Felis catus LSM6 (LSM6 homolog, U6 small nuclear RNA and mRNA degradation associated)

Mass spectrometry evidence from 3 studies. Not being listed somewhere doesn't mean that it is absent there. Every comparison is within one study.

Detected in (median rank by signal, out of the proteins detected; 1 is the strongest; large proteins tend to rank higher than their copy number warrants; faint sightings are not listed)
oocytes — rank 1500 of 3200 (1 study)
skeletal muscle — rank 1300 of 2100 (1 study)
renal medulla — rank 1600 of 2400 (1 study)